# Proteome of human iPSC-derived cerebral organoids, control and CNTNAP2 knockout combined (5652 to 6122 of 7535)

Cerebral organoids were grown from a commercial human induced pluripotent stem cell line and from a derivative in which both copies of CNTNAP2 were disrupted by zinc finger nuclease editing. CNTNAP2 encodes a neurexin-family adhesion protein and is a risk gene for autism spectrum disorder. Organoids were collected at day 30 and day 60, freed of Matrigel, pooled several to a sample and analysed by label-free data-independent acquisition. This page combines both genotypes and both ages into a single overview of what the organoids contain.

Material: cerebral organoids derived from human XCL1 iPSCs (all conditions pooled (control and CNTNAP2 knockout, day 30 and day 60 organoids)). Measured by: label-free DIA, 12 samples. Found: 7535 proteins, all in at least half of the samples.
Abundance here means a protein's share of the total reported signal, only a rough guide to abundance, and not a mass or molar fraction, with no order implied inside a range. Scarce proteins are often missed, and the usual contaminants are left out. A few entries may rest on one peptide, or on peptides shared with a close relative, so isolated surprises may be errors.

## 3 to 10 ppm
symbol	description
ABHD13	Protein ABHD13
ABLIM1	Actin-binding LIM protein 1
ABTB2	Ankyrin repeat and BTB/POZ domain-containing protein 2
ACAD10	Acyl-CoA dehydrogenase family member 10
ACP6	Lysophosphatidic acid phosphatase type 6
ACTB	Actin, cytoplasmic 1
ACYP2	Acylphosphatase-2
ADAM9	Disintegrin and metalloproteinase domain-containing protein 9
ADAMTS16	A disintegrin and metalloproteinase with thrombospondin motifs 16
ADARB1	Double-stranded RNA-specific editase 1
ADGRB3	Adhesion G protein-coupled receptor B3
AFAP1L2	Actin filament-associated protein 1-like 2
ALG6	Dolichyl pyrophosphate Man9GlcNAc2 alpha-1,3-glucosyltransferase
ALKBH2	DNA oxidative demethylase ALKBH2
ALPK3	Alpha-protein kinase 3
ANKRD44	Serine/threonine-protein phosphatase 6 regulatory ankyrin repeat subunit B
ANO6	Anoctamin-6
ANO8	Anoctamin-8
APC	Adenomatous polyposis coli protein
APOBEC2	C->U-editing enzyme APOBEC-2
APOL2	Apolipoprotein L2
ARFGEF2	Brefeldin A-inhibited guanine nucleotide-exchange protein 2
ARHGAP29	Rho GTPase-activating protein 29
ARHGAP32	Rho GTPase-activating protein 32
ARL10	ADP-ribosylation factor-like protein 10
ATCAY	Caytaxin
ATF2	Cyclic AMP-dependent transcription factor ATF-2
ATG2B	Autophagy-related protein 2 homolog B
ATN1	Atrophin-1
ATP11A	Phospholipid-transporting ATPase IH
ATPAF2	ATP synthase mitochondrial F1 complex assembly factor 2
AURKAIP1	Small ribosomal subunit protein mS38
AUTS2	Autism susceptibility gene 2 protein
B3GALT6	Beta-1,3-galactosyltransferase 6
BAD	Bcl2-associated agonist of cell death
BAG4	BAG family molecular chaperone regulator 4
BBS1	BBSome complex member BBS1
BCL2	Apoptosis regulator Bcl-2
BCL9L	B-cell CLL/lymphoma 9-like protein
BEND3	BEN domain-containing protein 3
BICD1	Protein bicaudal D homolog 1
BICD2	Protein bicaudal D homolog 2
BLOC1S3	Biogenesis of lysosome-related organelles complex 1 subunit 3
BLOC1S5	Biogenesis of lysosome-related organelles complex 1 subunit 5
BMP2K	BMP-2-inducible protein kinase
C12orf57	Protein C10
C16orf70	
C19orf47	Uncharacterized protein C19orf47
C1orf52	UPF0690 protein C1orf52
C3orf38	Uncharacterized protein C3orf38
C6orf47	Uncharacterized protein C6orf47
CA12	Carbonic anhydrase 12
CACFD1	Calcium channel flower homolog
CACNB1	Voltage-dependent L-type calcium channel subunit beta-1
CACTIN	Splicing factor Cactin
CALCOCO1	Calcium-binding and coiled-coil domain-containing protein 1
CANT1	Soluble calcium-activated nucleotidase 1
CAPN6	Calpain-6
CASKIN1	Caskin-1
CCDC102A	Coiled-coil domain-containing protein 102A
CCDC127	Coiled-coil domain-containing protein 127
CCDC8	Coiled-coil domain-containing protein 8
CCDC80	Coiled-coil domain-containing protein 80
CCM2	Cerebral cavernous malformations 2 protein
CD44	CD44 antigen
CD58	Lymphocyte function-associated antigen 3
CDC42BPA	Serine/threonine-protein kinase MRCK alpha
CDCA3	Cell division cycle-associated protein 3
CDH17	Cadherin-17
CDKN1C	Cyclin-dependent kinase inhibitor 1C
CDKN2AIPNL	CDKN2AIP N-terminal-like protein
CELSR1	Cadherin EGF LAG seven-pass G-type receptor 1
CELSR3	Cadherin EGF LAG seven-pass G-type receptor 3
CENPA	Histone H3-like centromeric protein A
CENPB	Major centromere autoantigen B
CEP131	Centrosomal protein of 131 kDa
CEP85L	Centrosomal protein of 85 kDa-like
CHAF1B	Chromatin assembly factor 1 subunit B
CHD1	Chromodomain-helicase-DNA-binding protein 1
CHPF2	Chondroitin sulfate glucuronyltransferase
CILP2	Cartilage intermediate layer protein 2
CIT	Citron Rho-interacting kinase
CLCN3	H(+)/Cl(-) exchange transporter 3
CLN5	Bis(monoacylglycero)phosphate synthase CLN5
CMTM3	CKLF-like MARVEL transmembrane domain-containing protein 3
CMTR2	Cap-specific mRNA (nucleoside-2'-O-)-methyltransferase 2
CNN1	Calponin-1
CNNM4	Metal transporter CNNM4
CNTNAP1	Contactin-associated protein 1
COBLL1	Cordon-bleu protein-like 1
COMMD8	COMM domain-containing protein 8
COQ9	Ubiquinone biosynthesis protein COQ9, mitochondrial
CPT1C	Palmitoyl thioesterase CPT1C
CRIPT	Cysteine-rich PDZ-binding protein
CSNK1G3	Casein kinase I isoform gamma-3
CTTNBP2	Cortactin-binding protein 2
CTU2	Cytoplasmic tRNA 2-thiolation protein 2
CWF19L2	CWF19-like protein 2
CXCR4	C-X-C chemokine receptor type 4
CXXC4	CXXC-type zinc finger protein 4
CYHR1	
CYP20A1	Cytochrome P450 20A1
CYTH2	Cytohesin-2
DACT3	Dapper homolog 3
DBH	Dopamine beta-hydroxylase
DCAF16	DDB1- and CUL4-associated factor 16
DCP1B	mRNA-decapping enzyme 1B
DDHD2	Triacylglycerol hydrolase DDHD2
DDX52	Probable ATP-dependent RNA helicase DDX52
DEPTOR	DEP domain-containing mTOR-interacting protein
DESI1	Desumoylating isopeptidase 1
DIAPH2	Protein diaphanous homolog 2
DIPK1B	Divergent protein kinase domain 1B
DLGAP5	Disks large-associated protein 5
DMAC2	Distal membrane-arm assembly complex protein 2
DMAC2L	ATP synthase subunit s, mitochondrial
DNAJC16	DnaJ homolog subfamily C member 16
DNMBP	Dynamin-binding protein
DOCK6	Dedicator of cytokinesis protein 6
DOHH	Deoxyhypusine hydroxylase
DOP1A	Protein DOP1A
DSCAML1	Cell adhesion molecule DSCAML1
DYM	Dymeclin
DYNC2LI1	Cytoplasmic dynein 2 light intermediate chain 1
EARS2	Nondiscriminating glutamyl-tRNA synthetase EARS2, mitochondrial
EBAG9	Receptor-binding cancer antigen expressed on SiSo cells
ECD	Protein ecdysoneless homolog
EFEMP2	EGF-containing fibulin-like extracellular matrix protein 2
EFHD1	EF-hand domain-containing protein D1
EIF2AK4	eIF-2-alpha kinase GCN2
ELMO1	Engulfment and cell motility protein 1
ELOA	Elongin-A
EMILIN2	EMILIN-2
EMX2	Homeobox protein EMX2
EPHB4	Ephrin type-B receptor 4
EPS8L2	Epidermal growth factor receptor kinase substrate 8-like protein 2
ERCC1	DNA excision repair protein ERCC-1
ERCC5	DNA excision repair protein ERCC-5
ERCC6	
EXT2	Exostosin-2
FAM171A1	Protein FAM171A1
FAP	Prolyl endopeptidase FAP
FCGRT	IgG receptor FcRn large subunit p51
FGD1	FYVE, RhoGEF and PH domain-containing protein 1
FGD3	FYVE, RhoGEF and PH domain-containing protein 3
FIGNL2	Fidgetin-like protein 2
FIZ1	Flt3-interacting zinc finger protein 1
FNDC3B	Fibronectin type III domain-containing protein 3B
FRAS1	Extracellular matrix organizing protein FRAS1
FRMD5	FERM domain-containing protein 5
FZD2	Frizzled-2
GCAT	2-amino-3-ketobutyrate coenzyme A ligase, mitochondrial
GCC1	GRIP and coiled-coil domain-containing protein 1
GFM2	Ribosome-releasing factor 2, mitochondrial
GFOD2	Glucose-fructose oxidoreductase domain-containing protein 2
GIGYF1	GRB10-interacting GYF protein 1
GMEB1	Glucocorticoid modulatory element-binding protein 1
GNG4	Guanine nucleotide-binding protein G(I)/G(S)/G(O) subunit gamma-4
GNPDA2	Glucosamine-6-phosphate deaminase 2
GPN2	GPN-loop GTPase 2
GPRC5B	G-protein coupled receptor family C group 5 member B
GPSM2	G-protein-signaling modulator 2
GRIA1	Glutamate receptor 1
GRIP1	Glutamate receptor-interacting protein 1
H1-1	Histone H1.1
HABP4	Intracellular hyaluronan-binding protein 4
HDAC5	Histone deacetylase 5
HDHD3	Haloacid dehalogenase-like hydrolase domain-containing protein 3
HGSNAT	Heparan-alpha-glucosaminide N-acetyltransferase
HIC2	Hypermethylated in cancer 2 protein
HID1	Protein HID1
HMGCS2	Hydroxymethylglutaryl-CoA synthase, mitochondrial
HOXA5	Homeobox protein Hox-A5
HPDL	4-hydroxyphenylpyruvate dioxygenase-like protein
HS6ST1	Heparan-sulfate 6-O-sulfotransferase 1
HS6ST2	Heparan-sulfate 6-O-sulfotransferase 2
HUS1	Checkpoint protein HUS1
ICMT	Protein-S-isoprenylcysteine O-methyltransferase
IDUA	Alpha-L-iduronidase
IFT172	Intraflagellar transport protein 172 homolog
IFT74	Intraflagellar transport protein 74 homolog
IFT81	Intraflagellar transport protein 81 homolog
IFT88	Intraflagellar transport protein 88 homolog
IKBKG	NF-kappa-B essential modulator
IMPA2	Inositol monophosphatase 2
INCENP	Inner centromere protein
ING3	Inhibitor of growth protein 3
ING4	Inhibitor of growth protein 4
INTS2	Integrator complex subunit 2
INTS6	Integrator complex subunit 6
IP6K1	Inositol hexakisphosphate kinase 1
IX	
KALRN	Kalirin
KAT5	Histone acetyltransferase KAT5
KBTBD4	Kelch repeat and BTB domain-containing protein 4
KCNJ10	ATP-sensitive inward rectifier potassium channel 10
KCTD15	BTB/POZ domain-containing protein KCTD15
KHDC4	KH homology domain-containing protein 4
KIAA0319L	Dyslexia-associated protein KIAA0319-like protein
KIAA2013	Uncharacterized protein KIAA2013
KLHL42	Kelch-like protein 42
LMOD1	Leiomodin-1
LONRF2	LON peptidase N-terminal domain and RING finger protein 2
LPGAT1	Acyl-CoA:lysophosphatidylglycerol acyltransferase 1
LRCH3	DISP complex protein LRCH3
LYRM2	LYR motif-containing protein 2
LYRM4	LYR motif-containing protein 4
LYZ	Lysozyme C
LZTS1	Leucine zipper putative tumor suppressor 1
MACO1	Macoilin
MAD2L1BP	MAD2L1-binding protein
MAFG	Transcription factor MafG
MAN1A2	Mannosyl-oligosaccharide 1,2-alpha-mannosidase IB
MAOB	Amine oxidase [flavin-containing] B
MAP2K5	Dual specificity mitogen-activated protein kinase kinase 5
MAPK11	Mitogen-activated protein kinase 11
MAPK12	Mitogen-activated protein kinase 12
MAPKAPK3	MAP kinase-activated protein kinase 3
MARK4	MAP/microtubule affinity-regulating kinase 4
MAST1	Microtubule-associated serine/threonine-protein kinase 1
MAX	Protein max
MB21D2	Nucleotidyltransferase MB21D2
ME1	NADP-dependent malic enzyme
ME3	NADP-dependent malic enzyme, mitochondrial
MED14	Mediator of RNA polymerase II transcription subunit 14
MED28	Mediator of RNA polymerase II transcription subunit 28
MEF2D	Myocyte-specific enhancer factor 2D
MEGF6	Multiple epidermal growth factor-like domains protein 6
MEGF8	Multiple epidermal growth factor-like domains protein 8
MEX3C	RNA-binding E3 ubiquitin-protein ligase MEX3C
MFN1	Mitofusin-1
MFSD3	Major facilitator superfamily domain-containing protein 3
MGAT2	Alpha-1,6-mannosyl-glycoprotein 2-beta-N-acetylglucosaminyltransferase
MIB1	E3 ubiquitin-protein ligase MIB1
MNAT1	CDK-activating kinase assembly factor MAT1
MPC1	Mitochondrial pyruvate carrier 1
MRFAP1	MORF4 family-associated protein 1
MRPL34	Large ribosomal subunit protein bL34m
MRPL51	Large ribosomal subunit protein mL51
MRPL53	Large ribosomal subunit protein mL53
MRPS18B	Small ribosomal subunit protein mS40
MRPS7	Small ribosomal subunit protein uS7m
MRTFA	Myocardin-related transcription factor A
MST1R	Macrophage-stimulating protein receptor
MTMR3	Phosphatidylinositol-3,5-bisphosphate 3-phosphatase MTMR3
MTMR7	Phosphatidylinositol-3-phosphate phosphatase MTMR7
MTNAP1	Mitochondrial nucleoid-associated protein 1
MXRA5	Matrix-remodeling-associated protein 5
MXRA8	Matrix remodeling-associated protein 8
MYH11	Myosin-11
MYH7	Myosin-7
MYO9A	Unconventional myosin-IXa
MYOM1	Myomesin-1
MYPN	Myopalladin
N6AMT1	
NADK	NAD kinase
NCOA6	Nuclear receptor coactivator 6
NEIL2	Endonuclease 8-like 2
NELL2	Protein kinase C-binding protein NELL2
NFXL1	NF-X1-type zinc finger protein NFXL1
NISCH	Nischarin
NLGN3	Neuroligin-3
NNMT	Nicotinamide N-methyltransferase
NOTCH3	Neurogenic locus notch homolog protein 3
NP	
NPEPL1	Probable aminopeptidase NPEPL1
NPRL3	GATOR1 complex protein NPRL3
NSL1	Kinetochore-associated protein NSL1 homolog
NTRK3	NT-3 growth factor receptor
NUBPL	Iron-sulfur cluster transfer protein NUBPL
OGFOD1	Prolyl 3-hydroxylase OGFOD1
ORC3	Origin recognition complex subunit 3
OSBP2	Oxysterol-binding protein 2
OTUD7B	OTU domain-containing protein 7B
OXSM	3-oxoacyl-[acyl-carrier-protein] synthase, mitochondrial
PALMD	Palmdelphin
PANK1	Pantothenate kinase 1
PANK2	Pantothenate kinase 2, mitochondrial
PARP16	Protein mono-ADP-ribosyltransferase PARP16
PASK	PAS domain-containing serine/threonine-protein kinase
PCBP3	Poly(rC)-binding protein 3
PCDH9	Protocadherin-9
PCGF1	Polycomb group RING finger protein 1
PCGF6	Polycomb group RING finger protein 6
PDE1B	Dual specificity calcium/calmodulin-dependent 3',5'-cyclic nucleotide phosphodiesterase 1B
PDK2	[Pyruvate dehydrogenase (acetyl-transferring)] kinase isozyme 2, mitochondrial
PDLIM2	PDZ and LIM domain protein 2
PEX3	Peroxisomal biogenesis factor 3
PIK3CA	Phosphatidylinositol 4,5-bisphosphate 3-kinase catalytic subunit alpha isoform
PKP3	Plakophilin-3
PLCB4	1-phosphatidylinositol 4,5-bisphosphate phosphodiesterase beta-4
PLCL2	Inactive phospholipase C-like protein 2
PLEKHA1	Pleckstrin homology domain-containing family A member 1
PLEKHO1	Pleckstrin homology domain-containing family O member 1
PLK1	Serine/threonine-protein kinase PLK1
PLPP6	Polyisoprenoid diphosphate/phosphate phosphohydrolase PLPP6
PLXNA3	Plexin-A3
PM20D1	N-fatty-acyl-amino acid synthase/hydrolase PM20D1
POLE4	DNA polymerase epsilon subunit 4
POLR1E	DNA-directed RNA polymerase I subunit RPA49
POLR1F	DNA-directed RNA polymerase I subunit RPA43
POLR1G	DNA-directed RNA polymerase I subunit RPA34
POLRMT	DNA-directed RNA polymerase, mitochondrial
PPP1R17	Protein phosphatase 1 regulatory subunit 17
PRC1	Protein regulator of cytokinesis 1
PRIM2	DNA primase large subunit
PRKD1	Serine/threonine-protein kinase D1
PRMT3	Protein arginine N-methyltransferase 3
PRMT9	Protein arginine N-methyltransferase 9
PRRT1	Proline-rich transmembrane protein 1
PRSS23	Serine protease 23
PRTG	Protogenin
PSD	PH and SEC7 domain-containing protein 1
PSD2	PH and SEC7 domain-containing protein 2
PSMC3IP	Homologous-pairing protein 2 homolog
PTGES	Prostaglandin E synthase
PTPN13	Tyrosine-protein phosphatase non-receptor type 13
PWWP2B	PWWP domain-containing protein 2B
PYGO2	Pygopus homolog 2
R3HCC1	R3H and coiled-coil domain-containing protein 1
RAB27A	Ras-related protein Rab-27A
RAB32	Ras-related protein Rab-32
RAB9B	Ras-related protein Rab-9B
RAP2A	Ras-related protein Rap-2a
RAPGEF1	Rap guanine nucleotide exchange factor 1
RBBP6	E3 ubiquitin-protein ligase RBBP6
RBM4	RNA-binding protein 4
RELN	Reelin
REPIN1	DNA-binding protein REPIN1
REPS2	RalBP1-associated Eps domain-containing protein 2
RFX2	DNA-binding protein RFX2
RGL2	Ral guanine nucleotide dissociation stimulator-like 2
RGS12	Regulator of G-protein signaling 12
RIMS3	Regulating synaptic membrane exocytosis protein 3
RIPK1	Receptor-interacting serine/threonine-protein kinase 1
RNASEH1	Ribonuclease H1
RNF138	E3 ubiquitin-protein ligase RNF138
RNF17	RING finger protein 17
ROGDI	Protein rogdi homolog
ROR2	Tyrosine-protein kinase transmembrane receptor ROR2
RP1	Oxygen-regulated protein 1
RPF1	Ribosome production factor 1
RPP30	Ribonuclease P protein subunit p30
RRP15	RRP15-like protein
RSRC1	Serine/Arginine-related protein 53
RTL8A	Retrotransposon Gag-like protein 8A
RTN4R	Reticulon-4 receptor
S100A9	Protein S100-A9
SAC3D1	SAC3 domain-containing protein 1
SCARF2	Scavenger receptor class F member 2
SDC4	Syndecan-4
SDE2	Splicing regulator SDE2
SELENOI	Ethanolaminephosphotransferase 1
SELENOS	Selenoprotein S
SEPHS2	Selenide, water dikinase 2
SFN	14-3-3 protein sigma
SGCD	Delta-sarcoglycan
SGCE	Epsilon-sarcoglycan
SGIP1	SH3-containing GRB2-like protein 3-interacting protein 1
SH3BP1	SH3 domain-binding protein 1
SH3KBP1	SH3 domain-containing kinase-binding protein 1
SHANK2	SH3 and multiple ankyrin repeat domains protein 2
SHROOM2	Protein Shroom2
SIAE	Sialate O-acetylesterase
SIRT1	NAD-dependent protein deacetylase sirtuin-1
SLC22A17	Solute carrier family 22 member 17
SLC25A23	Mitochondrial adenyl nucleotide antiporter SLC25A23
SLC25A25	Mitochondrial adenyl nucleotide antiporter SLC25A25
SLC25A46	Mitochondrial outer membrane protein SLC25A46
SLC29A2	Equilibrative nucleoside transporter 2
SLC30A6	Zinc transporter 6
SLC33A1	Acetyl-coenzyme A transporter 1
SLC39A1	Zinc transporter ZIP1
SLC39A7	Zinc transporter SLC39A7
SLC5A3	Sodium/myo-inositol cotransporter
SLC7A6	Y+L amino acid transporter 2
SLC8A1	Sodium/calcium exchanger 1
SLC9A1	Sodium/hydrogen exchanger 1
SMARCAL1	SWI/SNF-related matrix-associated actin-dependent regulator of chromatin subfamily A-like protein 1
SMARCD2	SWI/SNF-related matrix-associated actin-dependent regulator of chromatin subfamily D member 2
SMIM7	Small integral membrane protein 7
SNTA1	Alpha-1-syntrophin
SNX8	Sorting nexin-8
SOAT1	Sterol O-acyltransferase 1
SORCS2	VPS10 domain-containing receptor SorCS2
SOWAHC	Ankyrin repeat domain-containing protein SOWAHC
SOX1	Transcription factor SOX-1
SOX21	Transcription factor SOX-21
SPATA20	Spermatogenesis-associated protein 20
SPINDOC	Spindlin interactor and repressor of chromatin-binding protein
SPTLC2	Serine palmitoyltransferase 2
SST	Somatostatin
ST8SIA1	Alpha-N-acetylneuraminide alpha-2,8-sialyltransferase
ST8SIA2	Alpha-2,8-sialyltransferase 8B
STARD10	START domain-containing protein 10
STK10	Serine/threonine-protein kinase 10
STK3	Serine/threonine-protein kinase 3
STK32C	Serine/threonine-protein kinase 32C
STRADA	STE20-related kinase adapter protein alpha
STX1A	Syntaxin-1A
SUGP1	SURP and G-patch domain-containing protein 1
SUPT3H	Transcription initiation protein SPT3 homolog
SUPT7L	STAGA complex 65 subunit gamma
SYF2	Pre-mRNA-splicing factor SYF2
TADA1	Transcriptional adapter 1
TAF1	Transcription initiation factor TFIID subunit 1
TAF4	Transcription initiation factor TFIID subunit 4
TBCK	TBC domain-containing protein kinase-like protein
TCEA2	Transcription elongation factor A protein 2
TCF4	Transcription factor 4
TCP11L1	T-complex protein 11-like protein 1
TEAD1	Transcriptional enhancer factor TEF-1
TENM1	Teneurin-1
TGM2	Protein-glutamine gamma-glutamyltransferase 2
TIMELESS	Protein timeless homolog
TIMM21	Mitochondrial import inner membrane translocase subunit Tim21
TIMM29	Mitochondrial import inner membrane translocase subunit Tim29
TLE4	Transducin-like enhancer protein 4
TLK2	Serine/threonine-protein kinase tousled-like 2
TM9SF1	Transmembrane 9 superfamily member 1
TMCC1	Transmembrane and coiled-coil domains protein 1
TMEM128	Transmembrane protein 128
TMEM168	Transmembrane protein 168
TMEM177	Transmembrane protein 177
TMEM259	Membralin
TMEM35B	Transmembrane protein 35B
TMEM47	Transmembrane protein 47
TMEM88	Transmembrane protein 88
TMOD1	Tropomodulin-1
TNIK	TRAF2 and NCK-interacting protein kinase
TNRC6B	Trinucleotide repeat-containing gene 6B protein
TOR1B	Torsin-1B
TPD52L1	Tumor protein D53
TRAF6	TNF receptor-associated factor 6
TRIM26	Tripartite motif-containing protein 26
TRMT1L	tRNA (guanine(27)-N(2))-dimethyltransferase
TRMT2A	tRNA (uracil-5-)-methyltransferase homolog A
TRMT61A	tRNA (adenine(58)-N(1))-methyltransferase catalytic subunit TRMT61A
TRO	Trophinin
TSPYL1	Testis-specific Y-encoded-like protein 1
TTC13	Tetratricopeptide repeat protein 13
TTC30A	
TTL	Tubulin--tyrosine ligase
TTPAL	Alpha-tocopherol transfer protein-like
TUBA1A	Tubulin alpha-1A chain
UCKL1	Uridine-cytidine kinase-like 1
UGGT2	UDP-glucose:glycoprotein glucosyltransferase 2
UHRF1BP1	
UPRT	Uracil phosphoribosyltransferase homolog
USP38	Ubiquitin carboxyl-terminal hydrolase 38
UTP14A	U3 small nucleolar RNA-associated protein 14 homolog A
UXS1	UDP-glucuronic acid decarboxylase 1
VASN	Vasorin
VEGFA	Vascular endothelial growth factor A, long form
VRK3	Serine/threonine-protein kinase VRK3
VWA8	von Willebrand factor A domain-containing protein 8
WDR45	WD repeat domain phosphoinositide-interacting protein 4
WDR55	WD repeat-containing protein 55
WIPI1	WD repeat domain phosphoinositide-interacting protein 1
ZBTB18	Zinc finger and BTB domain-containing protein 18
ZDHHC20	Palmitoyltransferase ZDHHC20
ZFYVE27	Protrudin
ZGPAT	Zinc finger CCCH-type with G patch domain-containing protein
ZIC2	Zinc finger protein ZIC 2
ZKSCAN1	Zinc finger protein with KRAB and SCAN domains 1
ZNF146	Zinc finger protein OZF
ZNF358	Zinc finger protein 358
ZNF385A	Zinc finger protein 385A
ZNF428	Zinc finger protein 428
ZNF48	Zinc finger protein 48
ZSCAN18	Zinc finger and SCAN domain-containing protein 18